Homo sapiens CCT3 (T-complex protein 1 subunit gamma) [P49368] (entries 1 to 275 of 1376)

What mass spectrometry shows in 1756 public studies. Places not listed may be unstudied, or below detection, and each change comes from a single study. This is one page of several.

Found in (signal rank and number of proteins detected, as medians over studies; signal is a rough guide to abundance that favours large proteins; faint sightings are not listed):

* B-ALL cells: #11 of 1800 (1 study)
* 1321N1 cells: #33 of 11000 (1 study)
* iPSC-derived skeletal muscle cells: #11 of 1200 (1 study)
* OE19 cells: #23 of 3200 (1 study)
* COR-L24 cells: #46 of 8500 (1 study)
* giant cell tumor of bone cells: #44 of 7000 (1 study)
* LS180 cells: #56 of 11000 (1 study)
* OCI-Ly1 cells: #52 of 7900 (1 study)
* MD55A3 cells: #53 of 7700 (1 study)
* osteosarcoma cells: #51 of 7100 (1 study)
* NALM-6 cells: #58 of 8100 (1 study)
* mammary epithelial and breast cancer cell lines: #43 of 4300 (1 study)
* VL-17A cells: #54 of 6100 (1 study)
* SaOS-2 cells: #51 of 5400 (2 studies, 31 to 71)
* HEK293T cells (Homo sapiens with Severe acute respiratory syndrome coronavirus 2): #54 of 5200 (1 study)
* HFFF-TERT fibroblasts (Homo sapiens with human cytomegalovirus): #57 of 5800 (1 study)
* HEK293A cells: #50 of 4400 (1 study)
* Expi293F cells: #46 of 3400 (1 study)
* SK-N-BE(2) cells (Homo sapiens with Human alphaherpesvirus 3): #59 of 5600 (1 study)
* KM12L4a cells: #60 of 5600 (1 study)
* KYSE-270 cells: #76 of 8300 (1 study)
* GAMG cells: #70 of 7000 (2 studies, 70 to 71)
* KG-1 cells: #66 of 6000 (1 study)
* OECM-1 cells: #70 of 6700 (1 study)
* cultured breast cell line: #72 of 6900 (1 study)
* PLB-985 cells: #67 of 5900 (1 study)
* EOL-1 cells: #68 of 5900 (1 study)
* HUVEC-CS cells: #69 of 5900 (1 study)
* 293T cells: #68 of 5400 (2 studies, 50 to 85)
* HEL92.1.7 cells: #71 of 5800 (1 study)
* THP-1 cells (Homo sapiens with Semliki Forest virus): #67 of 4900 (1 study)
* 293T cells (Homo sapiens with Severe acute respiratory syndrome coronavirus 2): #84 of 7600 (1 study)
* HEK293T cells: #69 of 4900 (49 studies, middle half 51 to 110)
* U1 cells (Homo sapiens with Human immunodeficiency virus 1): #79 of 6400 (1 study)
* Flp-In 293 cells: #87 of 7700 (1 study)
* fibroblasts (Homo sapiens with human cytomegalovirus): #81 of 6600 (1 study)
* AC16 cells (Homo sapiens with Severe acute respiratory syndrome coronavirus 2): #66 of 4400 (1 study)
* cultured cancer cells: #92 of 8300 (1 study)
* HCCLM3 cells: #77 of 5800 (1 study)
* ME-1 cells: #77 of 5800 (1 study)
* urothelial cells (Homo sapiens with BK polyomavirus): #88 of 7500 (1 study)
* SNU-C5 cells (Homo sapiens with Escherichia coli): #97 of 9100 (1 study)
* K562 cells: #79 of 5900 (24 studies, middle half 46 to 130)
* LM3 cells: #75 of 5300 (1 study)
* HEK293 Flp-In cells: #95 of 8400 (1 study)
* HCT116 cells: #74 of 5100 (34 studies, middle half 55 to 99)
* urothelial cells: #90 of 7500 (1 study)
* GP2d cells: #82 of 6200 (1 study)
* PL-21 cells: #79 of 5700 (1 study)
* MOLT-16 cells: #61 of 3400 (1 study)
* WaGa cells (Homo sapiens with Merkel cell polyomavirus): #68 of 4200 (1 study)
* NCI-H1650 cells: #61 of 3300 (1 study)
* JJN-3 cells: #97 of 8400 (1 study)
* C1R cells: #50 of 2200 (1 study)
* LNCaP-abl cells: #46 of 1900 (1 study)
* Jurkat cells: #76 of 5000 (20 studies, middle half 58 to 140)
* SNU-423 cells: #87 of 6600 (1 study)
* SK-N-SH cells (Homo sapiens with Severe acute respiratory syndrome coronavirus 2): #73 of 4600 (1 study)
* ovarian clear cell carcinoma cells: #84 of 6100 (1 study)
* P12-ICHIKAWA cells: #62 of 3300 (1 study)
* Ewing sarcoma cells: #92 of 7300 (1 study)
* Ewing sarcoma xenograft tumors (Homo sapiens with Mus musculus): #81 of 5600 (1 study)
* DAOY cells: #84 of 5900 (2 studies, 58 to 110)
* SIG-M5 cells: #83 of 5800 (1 study)
* IMR-90 cells: #94 of 7500 (1 study)
* RMG-1 cells: #55 of 2500 (1 study)
* TT cells: #99 of 8100 (1 study)
* A549-ACE2 cells: #83 of 5700 (3 studies, 70 to 180)
* RKO cells: #80 of 5200 (9 studies, middle half 67 to 130)
* A673 cells: #85 of 5900 (2 studies, 48 to 120)
* Huh7 cells (Homo sapiens with SARS coronavirus): #89 of 6500 (1 study)
* Kasumi-1 cells: #75 of 4500 (3 studies, 70 to 780)
* placenta barrier model: #94 of 7000 (1 study)
* GSC456 glioblastoma stem cells: #94 of 7000 (1 study)
* KBM-7 cells: #98 of 7500 (1 study)
* Flp-In T-REx 293 cells: #100 of 8300 (1 study)
* MOLT-4 cells: #84 of 5600 (2 studies, 48 to 120)
* SNU-C5 cells: #100 of 8000 (1 study)
* bladder cancer cell lines: #79 of 4900 (1 study)
* MKL-1 cells (Homo sapiens with Merkel cell polyomavirus): #71 of 3900 (1 study)
* renal proximal tubular epithelial cells (Homo sapiens with BK polyomavirus): #99 of 7500 (1 study)
* renal proximal tubular epithelial cells: #100 of 7500 (1 study)
* KARPAS-45 cells: #67 of 3400 (1 study)
* SK-HEP-1 cells: #70 of 3600 (1 study)
* cortical plate: #59 of 2600 (1 study)
* HEK293T cells (Homo sapiens with Human immunodeficiency virus 1): #33 of 800 (1 study)
* U-937 cells: #82 of 4900 (7 studies, 66 to 420)
* tumor pericytes: #88 of 5600 (1 study)
* NB4 cells: #84 of 4900 (2 studies, 81 to 86)
* HL-60 cells: #81 of 4600 (6 studies, 38 to 290)
* HAP1 cells: #100 of 7000 (12 studies, middle half 60 to 120)
* A549-ACE2 cells (Homo sapiens with Severe acute respiratory syndrome coronavirus 2): #91 of 5700 (3 studies, 71 to 180)
* NT2-D1 cells: #84 of 4800 (1 study)
* T2 cells: #83 of 4700 (1 study)
* WM-266-4 cells: #60 of 2500 (1 study)
* HK-2 cells (Homo sapiens with Severe acute respiratory syndrome coronavirus 2): #80 of 4300 (1 study)
* iPSC-derived neural cells: #110 of 8300 (1 study)
* RC-K8 cells: #110 of 7800 (1 study)
* iPSC-derived myoblasts: #93 of 5700 (1 study)
* trophectoderm-like cells: #120 of 8600 (1 study)
* NCH82 cells: #63 of 2600 (1 study)
* PEER cells: #72 of 3400 (1 study)
* induced neurons: #95 of 5900 (5 studies, 69 to 760)
* Huh7 cells (Homo sapiens with Severe acute respiratory syndrome coronavirus 2): #96 of 5900 (2 studies, 61 to 130)
* HPB-ALL cells: #71 of 3200 (1 study)
* OCI-AML5 cells: #96 of 5900 (1 study)
* cervical squamous cell carcinoma cells: #100 of 6300 (1 study)
* iPSC-derived cortical neurons: #93 of 5500 (2 studies, 79 to 110)
* CHLA-266 cells: #66 of 2700 (1 study)
* A549 cells (Homo sapiens with Simian adenovirus Y25 with Severe acute respiratory syndrome coronavirus 2): #100 of 6400 (1 study)
* Caco-2 cells (Homo sapiens with Severe acute respiratory syndrome coronavirus 2): #90 of 5100 (4 studies, 80 to 120)
* neural stem cells: #120 of 8400 (2 studies, 61 to 170)
* HFFF2 cells (Homo sapiens with Human betaherpesvirus 5): #100 of 6800 (1 study)
* EGI-1 cells: #97 of 5800 (1 study)
* cortical organoids: #89 of 4800 (5 studies, 50 to 150)
* KMS-34 cells: #88 of 4700 (1 study)
* SD-1 cells: #98 of 5700 (1 study)
* C-33 A cells: #48 of 1400 (1 study)
* 1BR3-hTERT cells: #110 of 7400 (1 study)
* SKM-1 cells: #100 of 6000 (1 study)
* RPMI-8226 cells: #91 of 4900 (3 studies, 85 to 260)
* Hep3B2.1-7 cells: #110 of 6600 (1 study)
* osteoblasts: #110 of 7100 (1 study)
* TEX cells: #110 of 6800 (1 study)
* H9 embryonic stem cells: #89 of 4600 (1 study)
* Burkitt lymphoma tumor: #92 of 4900 (1 study)
* kidney tubular epithelial cells: #130 of 9200 (1 study)
* cytotrophoblast progenitor cells: #72 of 2900 (1 study)
* A375 cells: #100 of 5500 (15 studies, middle half 75 to 180)
* HBEC3-KT cells: #93 of 4600 (1 study)
* reticulocytes: #47 of 1200 (1 study)
* THP-1 macrophages (Homo sapiens with Vaccinia virus): #120 of 7200 (1 study)
* MIA PaCa-2 cells: #100 of 5100 (13 studies, middle half 78 to 170)
* N/TERT keratinocytes: #96 of 4700 (1 study)
* MDA-MB-468 cells: #100 of 5600 (5 studies, 86 to 120)
* SeAx cells: #83 of 3500 (1 study)
* UM-UC-3 cells: #91 of 4100 (2 studies, 77 to 100)
* THP-1 cells: #94 of 4400 (19 studies, middle half 80 to 120)
* NB1 cells: #130 of 8300 (2 studies, 110 to 150)
* DKFZ-BT40 cells: #110 of 5600 (1 study)
* pancreatic cancer cells: #110 of 6300 (3 studies, 74 to 270)
* pluripotent stem cells: #110 of 5600 (1 study)
* testis: #110 of 5700 (1 study)
* SU.86.86 cells: #130 of 7900 (1 study)
* A549-hACE2 cells (Homo sapiens with Severe acute respiratory syndrome coronavirus 2): #120 of 6700 (1 study)
* urothelial tumoroids: #89 of 3800 (1 study)
* ALL-SIL cells: #83 of 3300 (1 study)
* A431/CCKBR cells: #86 of 3500 (1 study)
* SUP-T1 cells: #76 of 2700 (2 studies, 59 to 92)
* differentiated neural progenitor cells: #110 of 5900 (1 study)
* MDA-MB-231-LM2 cells: #110 of 5600 (1 study)
* urothelial tumor cells: #89 of 3700 (1 study)
* QBI-293 cells: #120 of 7000 (1 study)
* bone marrow reticulocytes: #61 of 1700 (1 study)
* A549-hACE2 cells: #120 of 6700 (1 study)
* LS1034 cells: #130 of 7900 (1 study)
* gastric cancer cell lines: #130 of 7500 (1 study)
* MRC-5 cells (Homo sapiens with Simian adenovirus Y25 with Severe acute respiratory syndrome coronavirus 2): #110 of 5900 (1 study)
* LS174T cells: #100 of 4700 (2 studies, 81 to 120)
* Caki-1 cells: #69 of 2200 (3 studies, 54 to 96)
* enteroids: #120 of 6300 (1 study)
* DLD-1 cells: #91 of 3800 (9 studies, middle half 86 to 120)
* brain microvascular endothelial cells: #100 of 4900 (5 studies, 90 to 220)
* PeTa cells: #90 of 3700 (1 study)
* AsPC-1 cells: #94 of 4000 (3 studies, 73 to 150)
* HFFF-TERT fibroblasts (Homo sapiens with Vaccinia virus): #120 of 6900 (2 studies, 100 to 150)
* SUM159PT cells: #110 of 5600 (6 studies, 52 to 170)
* SK-MEL-28 cells: #130 of 7000 (2 studies, 65 to 190)
* liver sinusoidal endothelial cells: #120 of 6800 (1 study)
* WM239A cells: #130 of 7200 (1 study)
* HEK293 cells: #110 of 5300 (54 studies, middle half 65 to 160)
* glioma stem cells: #130 of 7000 (3 studies, 110 to 200)
* SiHa cells (Homo sapiens with Human papillomavirus type 16): #95 of 3900 (1 study)
* OV81.2 cells: #130 of 7200 (1 study)
* SCC13 cells: #100 of 4400 (1 study)
* MM6 cells: #120 of 5900 (1 study)
* oocytes: #67 of 1900 (1 study)
* SET-2 cells: #120 of 5900 (1 study)
* KG-1a cells: #120 of 6000 (1 study)
* HFFF-TERT fibroblasts: #130 of 6900 (2 studies, 100 to 150)
* NCI-H838 cells: #87 of 3100 (1 study)
* luminal progenitor cells: #120 of 5800 (1 study)
* NCI-H1568 cells: #130 of 7200 (1 study)
* neuroepithelial stem cells: #89 of 3200 (1 study)
* 92-1 cells: #85 of 2900 (1 study)
* MOLM-13 cells: #110 of 4800 (4 studies, 78 to 180)
* lymphoblastoid cells: #95 of 3600 (2 studies, 87 to 100)
* dermal lymphatic endothelial cells: #110 of 4600 (1 study)
* brainstem organoids: #87 of 3000 (1 study)
* OPM-2 cells: #140 of 8100 (1 study)
* induced pluripotent stem cells: #140 of 7000 (20 studies, middle half 96 to 180)
* BJ-5ta cells: #130 of 6400 (1 study)
* internal thoracic artery endothelial cells: #89 of 3000 (1 study)
* SH-SY5Y cells: #140 of 7100 (16 studies, middle half 77 to 210)
* 22Rv1 cells: #120 of 5100 (9 studies, middle half 90 to 140)
* EA.hy926 cells: #140 of 7900 (2 studies)
* SW1990 cells: #140 of 7000 (1 study)
* iPSC-derived cardiac cells: #140 of 6800 (1 study)
* bone marrow stromal stem cells: #100 of 3700 (1 study)
* RD cells: #140 of 7700 (2 studies, 120 to 170)
* OE33 cells: #110 of 4600 (2 studies, 69 to 150)
* SW480 and SW620 cells: #100 of 3700 (1 study)
* MFM223 and MDA-MB-231 cells: #140 of 6900 (1 study)
* stem cell-derived cerebral organoids: #120 of 5600 (1 study)
* CD34+ hematopoietic stem/progenitor cells: #140 of 7000 (1 study)
* U251 cells: #120 of 5400 (3 studies, 95 to 270)
* LM2 cells: #140 of 7400 (1 study)
* OKF6/TERT1 cells: #110 of 4100 (1 study)
* naive pluripotent stem cells: #110 of 4300 (1 study)
* HaCaT cells (Homo sapiens with Human alphaherpesvirus 1): #130 of 5800 (1 study)
* H1299 cells: #140 of 7300 (3 studies, 40 to 160)
* ERα-CALUX cells: #120 of 4700 (1 study)
* A1847 cells: #110 of 4400 (1 study)
* embryoid bodies: #140 of 7200 (1 study)
* 2102Ep cells: #96 of 3200 (1 study)
* HCC827 cells: #110 of 4500 (2 studies, 57 to 170)
* Ramos cells: #110 of 4500 (5 studies, 53 to 160)
* ECRF24 cells: #98 of 3300 (1 study)
* U-87 MG cells: #120 of 5200 (4 studies, 92 to 270)
* T-REx-293 cells: #140 of 7100 (2 studies, 62 to 230)
* neuroblastoma cells: #68 of 1600 (3 studies, 61 to 320)
* RS4;11 cells: #130 of 5800 (1 study)
* ES-2 cells: #120 of 4800 (1 study)
* Huh7 cells: #140 of 6500 (14 studies, middle half 69 to 210)
* iPSC-derived dopaminergic neurons: #160 of 8800 (1 study)
* telencephalic organoids: #130 of 5900 (1 study)
* OCI cells: #93 of 2900 (1 study)
* RPTEC/TERT1 cells: #100 of 3300 (2 studies, 99 to 100)
* hCMEC/D3 cells: #130 of 5500 (2 studies, 98 to 160)
* Mono-Mac-6 cells: #140 of 6000 (1 study)
* SW620 cells: #130 of 5000 (6 studies, 71 to 190)
* LUHMES cells: #120 of 4700 (2 studies, 110 to 140)
* colon cancer cells: #140 of 6100 (1 study)
* SW480 cells: #140 of 6500 (9 studies, middle half 88 to 230)
* H4 neuroglioma cells: #100 of 3500 (1 study)
* bone marrow mesenchymal stem cells: #110 of 4000 (3 studies, 54 to 160)
* neural progenitor cells: #140 of 5700 (5 studies, 120 to 250)
* SK-BR-3 cells: #130 of 5600 (3 studies, 87 to 210)
* RERF-LC-KJ cells: #100 of 3300 (1 study)
* THP-1 macrophages: #110 of 4000 (10 studies, middle half 110 to 230)
* PSN1 cells: #170 of 8900 (1 study)
* iPSC-derived astrocytes (Homo sapiens with JC polyomavirus): #160 of 7600 (1 study)
* LP-1 cells: #160 of 8100 (1 study)
* PC-3 cells: #140 of 5800 (10 studies, middle half 110 to 210)
* pluripotent stem cell-derived neurons: #120 of 4100 (1 study)
* HEK293T cells (Homo sapiens with Human immunodeficiency virus 2): #52 of 820 (1 study)
* MO3.13 cells: #82 of 2000 (2 studies, 34 to 130)
* U2OS cells: #130 of 4800 (20 studies, middle half 65 to 170)
* Caco-2 cells: #120 of 4500 (7 studies, 73 to 320)
* HMy2.C1R cells: #160 of 7700 (1 study)
* PC-3 and PC-3M cells: #94 of 2600 (1 study)
* H226 cells: #100 of 3100 (1 study)
* Panc 10.05 cells: #140 of 5500 (1 study)
* germinal vesicle oocytes: #140 of 6000 (1 study)
* hESC-derived organoids: #160 of 7200 (1 study)
* organotypic epidermis: #150 of 6700 (1 study)
* ACHN cells: #110 of 3400 (1 study)
* SKOV3-IP1 cells: #150 of 6300 (1 study)
* THP-1 cells (Homo sapiens with Mycobacterium marinum): #100 of 3100 (1 study)
* myospheres: #93 of 2500 (1 study)
* Huh1 cells: #140 of 5900 (2 studies, 140 to 150)
* SK-MEL-239 cells: #130 of 4700 (1 study)
* HSB-2 cells: #110 of 3300 (1 study)
* WPMY-1 cells: #100 of 3100 (1 study)
* NCI-H929 cells: #180 of 8500 (1 study)
* H4 cells: #140 of 5100 (1 study)
* iPSC-derived neuronal cells: #170 of 7600 (1 study)
* 2-cell embryo: #150 of 6100 (1 study)
* acute myeloid leukemia cells: #130 of 4300 (1 study)
* lymphoma cell lines: #180 of 9100 (1 study)
* 786-O cells: #78 of 1600 (3 studies, 76 to 120)
* BT12 cells: #94 of 2400 (1 study)
* SK-N-BE(2) cells: #160 of 6600 (2 studies, 69 to 240)
* cholangiocytes: #170 of 7500 (1 study)
* SW48 cells: #110 of 3400 (1 study)